TG 18:1_27:0

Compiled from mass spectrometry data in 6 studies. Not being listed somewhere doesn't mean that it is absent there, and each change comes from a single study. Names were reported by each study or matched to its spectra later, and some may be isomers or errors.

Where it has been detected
- blood plasma (Homo sapiens) — 3 studies
- MCF-7 cells (Homo sapiens) — 1 study
- T-47D cells (Homo sapiens) — 1 study
- A549 cells (Homo sapiens) — 1 study
- liver (Mus musculus) — 1 study

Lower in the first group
- chronic 10% CCl4 vs olive oil control — liver of adult male mice — 1.6× (n=6)